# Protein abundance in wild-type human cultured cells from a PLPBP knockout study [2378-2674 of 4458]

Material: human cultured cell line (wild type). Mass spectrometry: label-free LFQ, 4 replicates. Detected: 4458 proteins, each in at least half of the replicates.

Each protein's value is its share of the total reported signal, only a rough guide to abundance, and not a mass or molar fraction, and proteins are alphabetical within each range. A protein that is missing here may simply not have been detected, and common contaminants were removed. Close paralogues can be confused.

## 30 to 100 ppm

| gene name | protein name |
| --- | --- |
| AAGAB | Alpha- and gamma-adaptin-binding protein p34 |
| AAMDC | Mth938 domain-containing protein |
| AARSD1 | Alanyl-tRNA editing protein Aarsd1 |
| ABRAXAS2 | BRISC complex subunit Abraxas 2 |
| ACTR10 | Actin-related protein 10 |
| ADPRS | ADP-ribosylhydrolase ARH3 |
| ALDH1L2 | Mitochondrial 10-formyltetrahydrofolate dehydrogenase |
| AMPD2 | AMP deaminase 2 |
| ANK3 | Ankyrin-3 |
| ANKLE2 | Ankyrin repeat and LEM domain-containing protein 2 |
| ANKRD28 | Serine/threonine-protein phosphatase 6 regulatory ankyrin repeat subunit A |
| APOO | MICOS complex subunit MIC26 |
| AQR | RNA helicase aquarius |
| ARF6 | ADP-ribosylation factor 6 |
| ARFGEF1 | Brefeldin A-inhibited guanine nucleotide-exchange protein 1 |
| ARIH1 | E3 ubiquitin-protein ligase ARIH1 |
| ARL8B | ADP-ribosylation factor-like protein 8B |
| ASCC1 | Activating signal cointegrator 1 complex subunit 1 |
| ASH2L | Set1/Ash2 histone methyltransferase complex subunit ASH2 |
| ATL2 | Atlastin-2 |
| ATP6V1C1 | V-type proton ATPase subunit C 1 |
| AUP1 | Lipid droplet-regulating VLDL assembly factor AUP1 |
| BIN1 | Myc box-dependent-interacting protein 1 |
| BOD1L1 | Biorientation of chromosomes in cell division protein 1-like 1 |
| BRI3BP | BRI3-binding protein |
| BRIX1 | Ribosome biogenesis protein BRX1 homolog |
| BSDC1 | BSD domain-containing protein 1 |
| C11orf54 | Ester hydrolase C11orf54 |
| C12orf57 | Protein C10 |
| C9orf78 | Splicing factor C9orf78 |
| CAP2 | Adenylyl cyclase-associated protein 2 |
| CBL | E3 ubiquitin-protein ligase CBL |
| CCDC25 | Coiled-coil domain-containing protein 25 |
| CCNK | Cyclin-K |
| CCNT1 | Cyclin-T1 |
| CD2BP2 | CD2 antigen cytoplasmic tail-binding protein 2 |
| CDC45 | Cell division control protein 45 homolog |
| CDK12 | Cyclin-dependent kinase 12 |
| CDKAL1 | Threonylcarbamoyladenosine tRNA methylthiotransferase |
| CEP43 | Centrosomal protein 43 |
| CGGBP1 | CGG triplet repeat-binding protein 1 |
| CHD1L | Chromodomain-helicase-DNA-binding protein 1-like |
| CHMP2A | Charged multivesicular body protein 2a |
| CHMP4B | Charged multivesicular body protein 4b |
| CIAO2B | Cytosolic iron-sulfur assembly component 2B |
| CKAP2 | Cytoskeleton-associated protein 2 |
| CLPTM1 | Putative lipid scramblase CLPTM1 |
| COMMD8 | COMM domain-containing protein 8 |
| COQ9 | Ubiquinone biosynthesis protein COQ9, mitochondrial |
| CRYZ | Quinone oxidoreductase |
| CUTC | Copper homeostasis protein cutC homolog |
| DCAF1 | DDB1- and CUL4-associated factor 1 |
| DCP1A | mRNA-decapping enzyme 1A |
| DDX50 | ATP-dependent RNA helicase DDX50 |
| DERA | Deoxyribose-phosphate aldolase |
| DIAPH3 | Protein diaphanous homolog 3 |
| DKC1 | H/ACA ribonucleoprotein complex subunit DKC1 |
| DNAJB12 | DnaJ homolog subfamily B member 12 |
| DNAJC10 | DnaJ homolog subfamily C member 10 |
| DTD1 | D-aminoacyl-tRNA deacylase 1 |
| DUS1L | tRNA-dihydrouridine(16/17) synthase [NAD(P)(+)]-like |
| ECD | Protein ecdysoneless homolog |
| EDRF1 | Erythroid differentiation-related factor 1 |
| EEFSEC | Selenocysteine-specific elongation factor |
| EIF2B5 | Translation initiation factor eIF2B subunit epsilon |
| EIF4EBP1 | Eukaryotic translation initiation factor 4E-binding protein 1 |
| EPN1 | Epsin-1 |
| ERMP1 | Endoplasmic reticulum metallopeptidase 1 |
| FAIM | Fas apoptotic inhibitory molecule 1 |
| FAM118B | Protein FAM118B |
| FAM120A | Constitutive coactivator of PPAR-gamma-like protein 1 |
| FASTKD5 | FAST kinase domain-containing protein 5, mitochondrial |
| FMR1 | Fragile X messenger ribonucleoprotein 1 |
| FNTA | Protein farnesyltransferase/geranylgeranyltransferase type-1 subunit alpha |
| FOXC1 | Forkhead box protein C1 |
| FTH1 | Ferritin heavy chain |
| FXN | Frataxin, mitochondrial |
| GAMT | Guanidinoacetate N-methyltransferase |
| GCA | Grancalcin |
| GCFC2 | Intron Large complex component GCFC2 |
| GCLC | Glutamate--cysteine ligase catalytic subunit |
| GCLM | Glutamate--cysteine ligase regulatory subunit |
| GMPPB | Mannose-1-phosphate guanylyltransferase catalytic subunit beta |
| GNAS | Guanine nucleotide-binding protein G(s) subunit alpha isoforms short |
| GOLPH3 | Golgi phosphoprotein 3 |
| GOPC | Golgi-associated PDZ and coiled-coil motif-containing protein |
| GPATCH8 | G patch domain-containing protein 8 |
| GPD1L | Glycerol-3-phosphate dehydrogenase 1-like protein |
| GSK3B | Glycogen synthase kinase-3 beta |
| GSN | Gelsolin |
| GTF2B | Transcription initiation factor IIB |
| HACL1 | 2-hydroxyacyl-CoA lyase 1 |
| HEBP1 | Heme-binding protein 1 |
| HEXIM1 | Protein HEXIM1 |
| HIKESHI | Protein Hikeshi |
| HIP1R | Huntingtin-interacting protein 1-related protein |
| HLA-C | HLA class I histocompatibility antigen, C alpha chain |
| HOOK1 | Protein Hook homolog 1 |
| HTRA2 | Serine protease HTRA2, mitochondrial |
| IFIT5 | Interferon-induced protein with tetratricopeptide repeats 5 |
| IRGQ | Immunity-related GTPase family Q protein |
| ISOC2 | Isochorismatase domain-containing protein 2 |
| IWS1 | Protein IWS1 homolog |
| KGD4 | Alpha-ketoglutarate dehydrogenase component 4 |
| KIF21A | Kinesin-like protein KIF21A |
| KNTC1 | Kinetochore-associated protein 1 |
| KPNA1 | Importin subunit alpha-5 |
| LAMTOR5 | Ragulator complex protein LAMTOR5 |
| LARP4 | La-related protein 4 |
| LGMN | Legumain |
| LIG1 | DNA ligase 1 |
| LIPA | Lysosomal acid lipase/cholesteryl ester hydrolase |
| LNPK | Endoplasmic reticulum junction formation protein lunapark |
| LSM14A | Protein LSM14 homolog A |
| LSM8 | U6 snRNA-associated Sm-like protein LSm8 |
| MAP2K3 | Dual specificity mitogen-activated protein kinase kinase 3 |
| MAVS | Mitochondrial antiviral-signaling protein |
| MBNL1 | Muscleblind-like protein 1 |
| MCAT | Malonyl-CoA-acyl carrier protein transacylase, mitochondrial |
| MEA1 | Male-enhanced antigen 1 |
| MESD | LRP chaperone MESD |
| MFN2 | Mitofusin-2 |
| MGME1 | Mitochondrial genome maintenance exonuclease 1 |
| MICALL1 | MICAL-like protein 1 |
| MID1 | E3 ubiquitin-protein ligase Midline-1 |
| MON2 | Protein MON2 homolog |
| MPZL1 | Myelin protein zero-like protein 1 |
| MRPL2 | Large ribosomal subunit protein uL2m |
| MRPL48 | Large ribosomal subunit protein mL48 |
| MRPS15 | Small ribosomal subunit protein uS15m |
| MRPS24 | Small ribosomal subunit protein uS3m |
| MRPS33 | Small ribosomal subunit protein mS33 |
| MRPS5 | Small ribosomal subunit protein uS5m |
| MRRF | Ribosome-recycling factor, mitochondrial |
| MSI2 | RNA-binding protein Musashi homolog 2 |
| MYO1C | Unconventional myosin-Ic |
| MZT2B | Mitotic-spindle organizing protein 2B |
| NARS2 | Asparaginyl-tRNA synthetase |
| NCAM1 | Neural cell adhesion molecule 1 |
| NDC1 | Nucleoporin NDC1 |
| NDUFA11 | NADH dehydrogenase [ubiquinone] 1 alpha subcomplex subunit 11 |
| NDUFB3 | NADH dehydrogenase [ubiquinone] 1 beta subcomplex subunit 3 |
| NDUFC2/NDUFC2-KCTD14 | NADH dehydrogenase [ubiquinone] 1 subunit C2 |
| NDUFS4 | NADH dehydrogenase [ubiquinone] iron-sulfur protein 4, mitochondrial |
| NELFCD | Negative elongation factor C/D |
| NFXL1 | NF-X1-type zinc finger protein NFXL1 |
| NIBAN2 | Protein Niban 2 |
| NKRF | NF-kappa-B-repressing factor |
| NLE1 | Notchless protein homolog 1 |
| NOC4L | Nucleolar complex protein 4 homolog |
| NOP14 | Nucleolar protein 14 |
| NPC2 | NPC intracellular cholesterol transporter 2 |
| NQO2 | Ribosyldihydronicotinamide dehydrogenase [quinone] |
| NUDT9 | ADP-ribose pyrophosphatase, mitochondrial |
| NUP153 | Nuclear pore complex protein Nup153 |
| NUP188 | Nucleoporin NUP188 |
| NUP37 | Nucleoporin Nup37 |
| NUP43 | Nucleoporin Nup43 |
| NUP54 | Nucleoporin p54 |
| NUP62 | Nuclear pore glycoprotein p62 |
| OGFR | Opioid growth factor receptor |
| ORC3 | Origin recognition complex subunit 3 |
| OS9 | Endoplasmic reticulum lectin |
| OSBPL8 | Oxysterol-binding protein-related protein 8 |
| OXA1L | Mitochondrial inner membrane protein OXA1L |
| PAF1 | RNA polymerase II-associated factor 1 homolog |
| PALLD | Palladin |
| PALS2 | Protein PALS2 |
| PAWR | PRKC apoptosis WT1 regulator protein |
| PCYOX1L | Prenylcysteine oxidase 1-like |
| PDK3 | [Pyruvate dehydrogenase (acetyl-transferring)] kinase isozyme 3, mitochondrial |
| PDPR | Pyruvate dehydrogenase phosphatase regulatory subunit, mitochondrial |
| PEA15 | Astrocytic phosphoprotein PEA-15 |
| PES1 | Pescadillo homolog |
| PIH1D1 | PIH1 domain-containing protein 1 |
| PIP4K2B | Phosphatidylinositol 5-phosphate 4-kinase type-2 beta |
| PIR | Pirin |
| PKN1 | Serine/threonine-protein kinase N1 |
| PMM2 | Phosphomannomutase 2 |
| PNO1 | RNA-binding protein PNO1 |
| POLD3 | DNA polymerase delta subunit 3 |
| POLR2G | DNA-directed RNA polymerase II subunit RPB7 |
| PPIL3 | Peptidyl-prolyl cis-trans isomerase-like 3 |
| PPP6R1 | Serine/threonine-protein phosphatase 6 regulatory subunit 1 |
| PRAF2 | PRA1 family protein 2 |
| PRC1 | Protein regulator of cytokinesis 1 |
| PRCP | Lysosomal Pro-X carboxypeptidase |
| PRKAB1 | 5'-AMP-activated protein kinase subunit beta-1 |
| PRPF39 | Pre-mRNA-processing factor 39 |
| PRXL2A | Peroxiredoxin-like 2A |
| PSME3IP1 | PSME3-interacting protein |
| PSMG3 | Proteasome assembly chaperone 3 |
| PSMG4 | Proteasome assembly chaperone 4 |
| PTBP3 | Polypyrimidine tract-binding protein 3 |
| PTGFRN | Prostaglandin F2 receptor negative regulator |
| PTP4A2 | Protein tyrosine phosphatase type IVA 2 |
| PTRHD1 | Putative peptidyl-tRNA hydrolase PTRHD1 |
| PVR | Poliovirus receptor |
| PYM1 | Partner of Y14 and mago |
| RAB13 | Ras-related protein Rab-13 |
| RAB9A | Ras-related protein Rab-9A |
| RABEP1 | Rab GTPase-binding effector protein 1 |
| RABL6 | Rab-like protein 6 |
| RAC3 | Ras-related C3 botulinum toxin substrate 3 |
| RAD21 | Double-strand-break repair protein rad21 homolog |
| RAI14 | Ankycorbin |
| RALB | Ras-related protein Ral-B |
| RANBP2 | E3 SUMO-protein ligase RanBP2 |
| RBM14 | RNA-binding protein 14 |
| RCOR1 | REST corepressor 1 |
| RELCH | RAB11-binding protein RELCH |
| RETSAT | All-trans-retinol 13,14-reductase |
| RHOG | Rho-related GTP-binding protein RhoG |
| RIMOC1 | RAB7A-interacting MON1-CCZ1 complex subunit 1 |
| RIPK1 | Receptor-interacting serine/threonine-protein kinase 1 |
| RMDN1 | Regulator of microtubule dynamics protein 1 |
| RPS6KA1 | Ribosomal protein S6 kinase alpha-1 |
| RPUSD2 | Pseudouridylate synthase RPUSD2 |
| RRAGD | Ras-related GTP-binding protein D |
| RUFY1 | RUN and FYVE domain-containing protein 1 |
| S100A13 | Protein S100-A13 |
| SAAL1 | Protein SAAL1 |
| SART1 | U4/U6.U5 tri-snRNP-associated protein 1 |
| SCAMP4 | Secretory carrier-associated membrane protein 4 |
| SCD | Stearoyl-CoA desaturase |
| SCLY | Selenocysteine lyase |
| SCRIB | Protein scribble homolog |
| SDHC | Succinate dehydrogenase cytochrome b560 subunit, mitochondrial |
| SEC24B | Protein transport protein Sec24B |
| SH3PXD2B | SH3 and PX domain-containing protein 2B |
| SLIT2 | Slit homolog 2 protein |
| SMARCA4 | SWI/SNF-related matrix-associated actin-dependent regulator of chromatin subfamily A member 4 |
| SMARCB1 | SWI/SNF-related matrix-associated actin-dependent regulator of chromatin subfamily B member 1 |
| SNAPIN | SNARE-associated protein Snapin |
| SNF8 | Vacuolar-sorting protein SNF8 |
| SNRPC | U1 small nuclear ribonucleoprotein C |
| SNU13 | NHP2-like protein 1 |
| SPC25 | Kinetochore protein Spc25 |
| SPDL1 | Protein Spindly |
| SQSTM1 | Sequestosome-1 |
| SRA1 | Steroid receptor RNA activator 1 |
| SRGAP2 | SLIT-ROBO Rho GTPase-activating protein 2 |
| STAMBP | STAM-binding protein |
| STK4 | Serine/threonine-protein kinase 4 |
| STRN4 | Striatin-4 |
| SUN2 | SUN domain-containing protein 2 |
| SUPT4H1 | Transcription elongation factor SPT4 |
| TAF15 | TATA-binding protein-associated factor 2N |
| TAX1BP3 | Tax1-binding protein 3 |
| TEX264 | Testis-expressed protein 264 |
| TFCP2 | Alpha-globin transcription factor CP2 |
| THOC3 | THO complex subunit 3 |
| THUMPD3 | tRNA (guanine(6)-N(2))-methyltransferase THUMP3 |
| TIA1 | Cytotoxic granule associated RNA binding protein TIA1 |
| TIMM10 | Mitochondrial import inner membrane translocase subunit Tim10 |
| TIMM29 | Mitochondrial import inner membrane translocase subunit Tim29 |
| TIMMDC1 | Complex I assembly factor TIMMDC1, mitochondrial |
| TMA16 | Translation machinery-associated protein 16 |
| TMX2 | Thioredoxin-related transmembrane protein 2 |
| TP53BP2 | Apoptosis-stimulating of p53 protein 2 |
| TP53RK | EKC/KEOPS complex subunit TP53RK |
| TRAPPC6B | Trafficking protein particle complex subunit 6B |
| TRIP6 | Thyroid receptor-interacting protein 6 |
| TRMT1 | tRNA (guanine(26)-N(2))-dimethyltransferase |
| TRNT1 | CCA tRNA nucleotidyltransferase 1, mitochondrial |
| TTF2 | Transcription termination factor 2 |
| TTK | Dual specificity protein kinase TTK |
| UBXN4 | UBX domain-containing protein 4 |
| UHRF1 | E3 ubiquitin-protein ligase UHRF1 |
| VAC14 | Protein VAC14 homolog |
| VPS13C | Intermembrane lipid transfer protein VPS13C |
| VPS26B | Vacuolar protein sorting-associated protein 26B |
| VPS28 | Vacuolar protein sorting-associated protein 28 homolog |
| VPS45 | Vacuolar protein sorting-associated protein 45 |
| VPS53 | Vacuolar protein sorting-associated protein 53 homolog |
| WDFY1 | WD repeat and FYVE domain-containing protein 1 |
| WDR18 | WD repeat-containing protein 18 |
| WDR54 | WD repeat-containing protein 54 |
| WNK1 | Serine/threonine-protein kinase WNK1 |
| XRN1 | 5'-3' exoribonuclease 1 |
| YKT6 | Synaptobrevin homolog YKT6 |
| ZC3H11A | Zinc finger CCCH domain-containing protein 11A |
| ZC3H14 | Zinc finger CCCH domain-containing protein 14 |
| ZNF598 | E3 ubiquitin-protein ligase ZNF598 |
| ZNF622 | Cytoplasmic 60S subunit biogenesis factor ZNF622 |

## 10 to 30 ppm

| gene | protein |
| --- | --- |
| AKAP8L | A-kinase anchor protein 8-like |
| ALDH4A1 | Delta-1-pyrroline-5-carboxylate dehydrogenase, mitochondrial |
| GTPBP10 | GTP-binding protein 10 |
| METAP1 | Methionine aminopeptidase 1 |
| MINPP1 | Multiple inositol polyphosphate phosphatase 1 |
| MORF4L2 | Mortality factor 4-like protein 2 |
| PITHD1 | PITH domain-containing protein 1 |
| PLK1 | Serine/threonine-protein kinase PLK1 |
| PPP1R2/PPP1R2B | Protein phosphatase inhibitor 2 |
| TRAPPC2B/TRAPPC2 | Trafficking protein particle complex subunit 2B |
| UBXN7 | UBX domain-containing protein 7 |
| VPS35L | VPS35 endosomal protein-sorting factor-like |